## Mouse blood reticulocyte proteome after hematopoietic deletion of the CTLH subunit Maea (1 to 229 of 458)

Reticulocytes were sorted from the blood of mice lacking Maea in hematopoietic cells (Vav1-Cre deletion) and from wild-type controls. MAEA is one of the two RING-domain subunits that form the catalytic core of the CTLH (GID) ubiquitin ligase; the other is RMND5A. During terminal erythroid differentiation this ligase is thought to remove many RNA-regulatory proteins.

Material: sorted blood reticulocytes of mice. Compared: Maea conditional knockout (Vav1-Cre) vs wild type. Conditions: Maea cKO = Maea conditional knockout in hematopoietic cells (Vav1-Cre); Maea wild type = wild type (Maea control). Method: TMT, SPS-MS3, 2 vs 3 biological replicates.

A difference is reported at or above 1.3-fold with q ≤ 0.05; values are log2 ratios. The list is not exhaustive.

Of 2672 proteins tested, 343 were higher and 115 lower in “Maea cKO” than in “Maea wild type”.

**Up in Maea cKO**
* Tns1 – Tensin-1; +3.6, 2/2 agree
* Aamp – Angio-associated migratory protein; +3.6, 2/2 agree
* Sec14l1 – SEC14-like protein 1; +3.5, 2/2 agree
* Mkln1 – Muskelin; +3.2, 2/2 agree
* Cks2 – Cyclin-dependent kinases regulatory subunit 2; +2.8, 2/2 agree
* Cdk1 – Cyclin-dependent kinase 1; +2.6, 2/2 agree
* Tjp1 – Tight junction protein 1; +2.5, 2/2 agree
* Nufip2 – FMR1-interacting protein NUFIP2; +2.3, 2/2 agree
* Gmpr – GMP reductase 1; +2.3, 2/2 agree
* Pum1 – Pumilio homolog 1; +2.2, 2/2 agree
* Csde1 – Cold shock domain-containing protein E1; +2.0, 2/2 agree
* Usp32 – Ubiquitin carboxyl-terminal hydrolase 32; +1.9, 2/2 agree
* Caprin1 – Caprin-1; +1.8, 2/2 agree
* Uri1 – Unconventional prefoldin RPB5 interactor; +1.8, 2/2 agree
* Ncl – Nucleolin; +1.7, 2/2 agree
* Cdk2 – Cyclin-dependent kinase 2; +1.7, 2/2 agree
* Edc3 – Enhancer of mRNA-decapping protein 3; +1.7, 2/2 agree
* Lsm12 – Protein LSM12; +1.7, 2/2 agree
* Ddx6 – Probable ATP-dependent RNA helicase DDX6; +1.7, 2/2 agree
* Ubap2 – Ubiquitin-associated protein 2; +1.7, 2/2 agree
* Ankhd1 – Ankyrin repeat and KH domain-containing 1; +1.6, 2/2 agree
* Helz – Probable helicase with zinc finger domain; +1.6, 2/2 agree
* Snrpd3 – Small nuclear ribonucleoprotein Sm D3; +1.6, 2/2 agree
* Atxn2l – Ataxin-2-like protein; +1.6, 2/2 agree
* Rpap3 – RNA polymerase II-associated protein 3; +1.6, 2/2 agree
* Otud4 – OTU domain-containing protein 4; +1.6, 2/2 agree
* Dock11 – Dedicator of cytokinesis protein 11; +1.5, 2/2 agree
* Atxn2 – Ataxin-2; +1.5, 2/2 agree
* Arfip1 – Arfaptin-1; +1.5, 2/2 agree
* Pkm – Pyruvate kinase PKM; +1.5, 2/2 agree
* Camsap2 – Calmodulin-regulated spectrin-associated protein 2; +1.5, 2/2 agree
* Cluh – Clustered mitochondria protein homolog; +1.5, 2/2 agree
* Ppat – Amidophosphoribosyltransferase; +1.4, 2/2 agree
* Gvin1 – Interferon-induced very large GTPase 1; +1.4, 2/2 agree
* Clip1 – CAP-Gly domain-containing linker protein 1; +1.4, 2/2 agree
* Gid8 – Glucose-induced degradation protein 8 homolog; +1.4, 2/2 agree
* Ranbp10 – Ran-binding protein 10; +1.4, 2/2 agree
* Ythdf1 – YTH domain-containing family protein 1; +1.4, 2/2 agree
* Fyb1 – FYN-binding protein 1; +1.4, 2/2 agree
* Hspbp1 – Hsp70-binding protein 1; +1.4, 2/2 agree
* Dicer1 – Endoribonuclease Dicer; +1.4, 2/2 agree
* Fxr1 – RNA-binding protein FXR1; +1.4, 2/2 agree
* Txlna – Alpha-taxilin; +1.3, 2/2 agree
* Dstn – Destrin; +1.3, 2/2 agree
* Pih1d1 – PIH1 domain-containing protein 1; +1.3, 2/2 agree
* Golga2 – Golgin subfamily A member 2; +1.3, 2/2 agree
* Fxr2 – Fragile X mental retardation syndrome-related protein 2; +1.3, 2/2 agree
* Strap – Serine-threonine kinase receptor-associated protein; +1.3, 2/2 agree
* Gch1 – GTP cyclohydrolase 1; +1.3, 2/2 agree
* Bicd2 – Protein bicaudal D homolog 2; +1.3, 2/2 agree
* Itch – E3 ubiquitin-protein ligase Itchy; +1.2, 2/2 agree
* G3bp2 – Ras GTPase-activating protein-binding protein 2; +1.2, 2/2 agree
* Fdps – Farnesyl pyrophosphate synthase; +1.2, 2/2 agree
* Tnrc6b – Trinucleotide repeat-containing gene 6B protein; +1.2, 2/2 agree
* Mtf1 – Metal regulatory transcription factor 1; +1.2, 2/2 agree
* Aftph – Aftiphilin; +1.2, 2/2 agree
* Gemin5 – Gem-associated protein 5; +1.2, 2/2 agree
* Cep85 – Centrosomal protein of 85 kDa; +1.2, 2/2 agree
* Rexo2 – Oligoribonuclease, mitochondrial; +1.2, 2/2 agree
* Sec24b – Sec24-related gene family, member B (S. cerevisiae); +1.2, 2/2 agree
* Dnmt1 – DNA (cytosine-5)-methyltransferase 1; +1.2, 2/2 agree
* Prxl2a – Peroxiredoxin-like 2 activated in M-CSF stimulated monocytes; +1.2, 2/2 agree
* Mat2a – S-adenosylmethionine synthase isoform type-2; +1.2, 2/2 agree
* Clasp2 – CLIP-associating protein 2; +1.2, 2/2 agree
* Pum2 – Pumilio homolog 2; +1.2, 2/2 agree
* Wdr26 – WD repeat-containing protein 26; +1.1, 2/2 agree
* Prrc2c – Protein PRRC2C; +1.1, 2/2 agree
* Ankrd44 – Serine/threonine-protein phosphatase 6 regulatory ankyrin repeat subunit B; +1.1, 2/2 agree
* Srpk2 – SRSF protein kinase 2; +1.1, 2/2 agree
* Tab2 – TGF-beta-activated kinase 1 and MAP3K7-binding protein 2; +1.1, 2/2 agree
* Nasp – Nuclear autoantigenic sperm protein; +1.1, 2/2 agree
* Clasp1 – CLIP-associating protein 1; +1.1, 2/2 agree
* Znf598 – E3 ubiquitin-protein ligase ZNF598; +1.1, 2/2 agree
* Cd2ap – CD2-associated protein; +1.1, 2/2 agree
* Ubap2l – Ubiquitin-associated protein 2-like; +1.1, 2/2 agree
* Synrg – Synergin gamma; +1.1, 2/2 agree
* Mia3 – Transport and Golgi organization protein 1 homolog; +1.1, 2/2 agree
* Adss2 – Adenylosuccinate synthetase isozyme 2; +1.1, 2/2 agree
* Prmt3 – Protein arginine N-methyltransferase 3; +1.1, 2/2 agree
* Eif4enif1 – Eukaryotic translation initiation factor 4E transporter; +1.1, 2/2 agree
* Upf1 – Regulator of nonsense transcripts 1; +1.1, 2/2 agree
* Srpra – Signal recognition particle receptor subunit alpha; +1.0, 2/2 agree
* Pex14 – Peroxisomal membrane protein PEX14; +1.0, 2/2 agree
* Cnot2 – CCR4-NOT transcription complex subunit 2; +1.0, 2/2 agree
* Serpinb6a – Serine (or cysteine) peptidase inhibitor, clade B, member 6a; +1.0, 2/2 agree
* Dnaja1 – DnaJ homolog subfamily A member 1; +1.0, 2/2 agree
* Fip1l1 – Pre-mRNA 3'-end-processing factor FIP1; +1.0, 2/2 agree
* Tfg – TFG protein; +1.0, 2/2 agree
* Tdrd3 – Tudor domain-containing protein 3; +1.0, 2/2 agree
* Fryl – FRY-like transcription coactivator; +1.0, 2/2 agree
* Septin9 – Septin-9; +1.0, 2/2 agree
* Numb – Protein numb homolog; +1.0, 2/2 agree
* Mia2 – Melanoma inhibitory activity protein 2; +1.0, 2/2 agree
* Abcf2 – ATP-binding cassette sub-family F member 2; +1.0, 2/2 agree
* Srpk1 – SRSF protein kinase 1; +1.0, 2/2 agree
* Gmps – GMP synthase [glutamine-hydrolyzing]; +1.0, 2/2 agree
* Washc2 – WASH complex subunit 2; +1.0, 2/2 agree
* Sorbs1 – Sorbin and SH3 domain-containing protein 1; +1.0, 2/2 agree
* Ypel5 – Protein yippee-like 5; +1.0, 2/2 agree
* Gemin2 – Gem-associated protein 2; +1.0, 2/2 agree
* Pan3 – PAN2-PAN3 deadenylation complex subunit Pan3; +1.0, 2/2 agree
* Paip2 – Polyadenylate-binding protein-interacting protein 2; +1.0, 2/2 agree
* Txlng – Gamma-taxilin; +0.9, 2/2 agree
* Zc3h7a – Zinc finger CCCH type-containing 7 A; +0.9, 2/2 agree
* Limd1 – LIM domain-containing protein 1; +0.9, 2/2 agree
* Cnot9 – CCR4-NOT transcription complex subunit 9; +0.9, 2/2 agree
* Larp4 – La-related protein 4; +0.9, 2/2 agree
* Syncrip – Heterogeneous nuclear ribonucleoprotein Q; +0.9, 2/2 agree
* Cnn3 – Calponin-3; +0.9, 2/2 agree
* Micall2 – MICAL-like protein 2; +0.9, 2/2 agree
* Top3b – DNA topoisomerase 3-beta-1; +0.9, 2/2 agree
* Fubp1 – Far upstream element-binding protein 1; +0.9, 2/2 agree
* Hnrnpr – Heterogeneous nuclear ribonucleoprotein R; +0.9, 2/2 agree
* Isyna1 – Inositol-3-phosphate synthase 1; +0.9, 2/2 agree
* Ripk1 – Receptor-interacting serine/threonine-protein kinase 1; +0.9, 2/2 agree

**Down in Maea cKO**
* Maea – E3 ubiquitin-protein transferase MAEA; -4.9, 2/2 agree
* Rmnd5a – E3 ubiquitin-protein ligase RMND5A; -1.9, 2/2 agree
* Cd36 – Platelet glycoprotein 4; -1.7, 2/2 agree
* Sqor – Sulfide:quinone oxidoreductase, mitochondrial; -1.2, 2/2 agree
* Q8BGC1 – UPF0489 protein C5orf22 homolog; -1.2, 2/2 agree
* Ssna1 – Microtubule nucleation factor SSNA1; -1.1, 2/2 agree
* Ube2b – Ubiquitin-conjugating enzyme E2 B; -1.1, 2/2 agree
* Asns – Asparagine synthetase [glutamine-hydrolyzing]; -1.0, 2/2 agree
* Dcaf12 – DDB1- and CUL4-associated factor 12; -1.0, 2/2 agree
* Ahsp – Alpha-hemoglobin-stabilizing protein; -1.0, 2/2 agree
* Fth1 – Ferritin heavy chain; -1.0, 2/2 agree
* Ecd – Protein ecdysoneless homolog; -1.0, 2/2 agree
* Sh2d4a – SH2 domain-containing protein 4A; -0.9, 2/2 agree
* Ctsl – Procathepsin L; -0.9, 2/2 agree
* Ftl1 – Ferritin; -0.9, 2/2 agree
* Pkhd1l1 – Fibrocystin-L; -0.9, 2/2 agree
* Cryl1 – Lambda-crystallin homolog; -0.9, 2/2 agree
* Ca1 – Carbonic anhydrase 1; -0.9, 2/2 agree
* Herc6 – E3 ISG15--protein ligase Herc6; -0.8, 2/2 agree
* Trim10 – Tripartite motif-containing protein 10; -0.8, 2/2 agree
* Tspan8 – Tetraspanin-8; -0.8, 2/2 agree
* Hbb-y – Globin b1; -0.8, 2/2 agree
* Prcp – Lysosomal Pro-X carboxypeptidase; -0.8, 2/2 agree
* Ube2h – Ubiquitin-conjugating enzyme E2 H; -0.8, 2/2 agree
* Ankle1 – Ankyrin repeat and LEM domain-containing protein 1; -0.8, 2/2 agree
* Trim12c – Tripartite motif-containing 12C; -0.8, 2/2 agree
* Afmid – Kynurenine formamidase; -0.8, 2/2 agree
* Lpin2 – Phosphatidate phosphatase; -0.8, 2/2 agree
* Sod1 – Superoxide dismutase [Cu-Zn]; -0.7, 2/2 agree
* Tifa – TRAF-interacting protein with FHA domain-containing protein A; -0.7, 2/2 agree
* Nqo2 – Ribosyldihydronicotinamide dehydrogenase [quinone]; -0.7, 2/2 agree
* Pdpk1 – 3-phosphoinositide-dependent protein kinase 1; -0.7, 2/2 agree
* Gale – UDP-glucose 4-epimerase; -0.7, 2/2 agree
* AK157302 – cDNA sequence AK157302; -0.7, 2/2 agree
* Gstt1 – Glutathione S-transferase theta-1; -0.7, 2/2 agree
* Rab3il1 – Guanine nucleotide exchange factor for Rab-3A; -0.7, 2/2 agree
* Tango2 – Transport and Golgi organization 2 homolog; -0.6, 2/2 agree
* Fam107b – Protein FAM107B; -0.6, 2/2 agree
* Rbbp7 – Histone-binding protein RBBP7; -0.6, 2/2 agree
* Farsa – Phenylalanine--tRNA ligase alpha subunit; -0.6, 2/2 agree
* Klhl25 – Kelch-like protein 25; -0.6, 2/2 agree
* Wdr81 – WD repeat-containing protein 81; -0.6, 2/2 agree
* Tbcel – Tubulin-specific chaperone cofactor E-like protein; -0.6, 2/2 agree
* Fbxw2 – F-box protein FWD2; -0.6, 2/2 agree
* Adi1 – Acireductone dioxygenase; -0.6, 2/2 agree
* Hbb-bh1 – Hemoglobin subunit beta-H1; -0.6, 2/2 agree
* Rpa2 – Replication protein A 32 kDa subunit; -0.6, 2/2 agree
* Naxe – NAD(P)H-hydrate epimerase; -0.6, 2/2 agree
* Ppih – Peptidyl-prolyl cis-trans isomerase; -0.6, 2/2 agree
* Sri – Sorcin; -0.6, 2/2 agree
* Rangap1 – Ran GTPase-activating protein 1; -0.6, 2/2 agree
* Eipr1 – EARP and GARP complex-interacting protein 1; -0.6, 2/2 agree
* Hectd4 – HECT domain E3 ubiquitin protein ligase 4; -0.6, 2/2 agree
* Dcaf6 – DDB1- and CUL4-associated factor 6; -0.5, 2/2 agree
* Ogt – UDP-N-acetylglucosamine--peptide N-acetylglucosaminyltransferase 110 kDa subunit; -0.5, 2/2 agree
* Rpa3 – Replication protein A 14 kDa subunit; -0.5, 2/2 agree
* Riok3 – Serine/threonine-protein kinase RIO3; -0.5, 2/2 agree
* Wdr91 – WD repeat-containing protein 91; -0.5, 2/2 agree
* Stmn2 – Stathmin-2; -0.5, 2/2 agree
* Selenbp1 – Methanethiol oxidase; -0.5, 2/2 agree
* Cmpk2 – UMP-CMP kinase 2, mitochondrial; -0.5, 2/2 agree
* Calm3 – Calmodulin-3; -0.5, 2/2 agree
* Eif2ak1 – Eukaryotic translation initiation factor 2-alpha kinase 1; -0.5, 2/2 agree
* Telo2 – Telomere length regulation protein TEL2 homolog; -0.5, 2/2 agree
* Q8C5K5 – Uncharacterized protein CXorf38 homolog; -0.5, 2/2 agree
* Ube2l6 – Ubiquitin/ISG15-conjugating enzyme E2 L6; -0.5, 2/2 agree
* Ybx3 – Y-box-binding protein 3; -0.5, 2/2 agree
* Nudt19 – Acyl-coenzyme A diphosphatase NUDT19; -0.5, 2/2 agree
* Ctsb – Cathepsin B; -0.5, 2/2 agree
* Llgl1 – Lethal(2) giant larvae protein homolog 1; -0.5, 2/2 agree
* Ccndbp1 – Cyclin-D1-binding protein 1; -0.5, 2/2 agree
* Slc25a51 – Mitochondrial nicotinamide adenine dinucleotide transporter SLC25A51; -0.5, 2/2 agree
* Mdh1 – Malate dehydrogenase, cytoplasmic; -0.5, 2/2 agree
* Csk – Tyrosine-protein kinase CSK; -0.5, 2/2 agree
* Aagab – Alpha- and gamma-adaptin-binding protein p34; -0.5, 2/2 agree
* Pycard – Apoptosis-associated speck-like protein containing a CARD; -0.5, 2/2 agree
* Txndc9 – Thioredoxin domain-containing protein 9; -0.5, 2/2 agree
* Gtpbp2 – GTP-binding protein 2; -0.5, 2/2 agree
* Naca – Nascent polypeptide-associated complex subunit alpha, muscle-specific form; -0.5, 2/2 agree
* Dhrs11 – Dehydrogenase/reductase SDR family member 11; -0.5, 2/2 agree
* Dlgap5 – Disks large-associated protein 5; -0.5, 2/2 agree
* Slc43a3 – Equilibrative nucleobase transporter 1; -0.5, 2/2 agree
* Aldh1a7 – Aldehyde dehydrogenase, cytosolic 1; -0.5, 2/2 agree
* Kxd1 – 60S ribosomal protein L40; -0.5, 2/2 agree
* Cbr1 – Carbonyl reductase [NADPH] 1; -0.5, 2/2 agree
* Rpl26 – Large ribosomal subunit protein uL24; -0.4, 2/2 agree
* Mettl26 – Methyltransferase-like 26; -0.4, 2/2 agree
* Stmn1 – Stathmin; -0.4, 2/2 agree
* Map2k3 – Dual specificity mitogen-activated protein kinase kinase 3; -0.4, 2/2 agree
* Rplp0 – Large ribosomal subunit protein uL10; -0.4, 2/2 agree
* Rpl27 – Large ribosomal subunit protein eL27; -0.4, 2/2 agree
* Farsb – Phenylalanine--tRNA ligase beta subunit; -0.4, 2/2 agree
* Rplp2 – Large ribosomal subunit protein P2; -0.4, 2/2 agree
* Ctsd – Cathepsin D; -0.4, 2/2 agree
* Stard10 – START domain-containing protein 10; -0.4, 2/2 agree
* Scrn3 – Secernin-3; -0.4, 2/2 agree
* Fahd1 – Oxaloacetate tautomerase FAHD1, mitochondrial; -0.4, 2/2 agree
* Fn3k – Fructosamine-3-kinase; -0.4, 2/2 agree
* Trim58 – E3 ubiquitin-protein ligase TRIM58; -0.4, 2/2 agree
* Sh3glb1 – Endophilin-B1; -0.4, 2/2 agree
* Rpl37a – Large ribosomal subunit protein eL43; -0.4, 2/2 agree
* Fbxo9 – F-box only protein 9; -0.4, 2/2 agree
* Alad – Delta-aminolevulinic acid dehydratase; -0.4, 2/2 agree
* Rnf14 – E3 ubiquitin-protein ligase RNF14; -0.4, 2/2 agree
* Hba-a1 – Alpha globin 1; -0.4, 2/2 agree
* Pgm2 – Phosphopentomutase; -0.4, 2/2 agree
* Rb1cc1 – RB1-inducible coiled-coil protein 1; -0.4, 2/2 agree
* Myo1d – Unconventional myosin-Id; -0.4, 2/2 agree
* Trak2 – Trafficking protein, kinesin-binding 2; -0.4, 2/2 agree
* Ezr – Ezrin; -0.4, 2/2 agree
* Bag1 – BAG family molecular chaperone regulator 1; -0.4, 2/2 agree
* Prkar2b – cAMP-dependent protein kinase type II-beta regulatory subunit; -0.4, 2/2 agree
* Naprt – Nicotinate phosphoribosyltransferase; -0.4, 2/2 agree
* Rpl22 – Large ribosomal subunit protein eL22; -0.4, 2/2 agree

Rmnd5a, MAEA's RING partner, falls alongside Maea itself. Meanwhile, stress granule and P-body proteins accumulate, including Nufip2, Caprin1, Ddx6, Edc3, Lsm12, Atxn2 and Pum1, together with the CTLH-associated proteins Mkln1 and Wdr26. Cdk1, Cdk2, Cks2 and nucleolin are also higher, and ferritin, carbonic anhydrase 1 and Ahsp lower. The cell-cycle proteins may partly reflect a less mature mix of reticulocytes in knockout blood rather than direct substrates.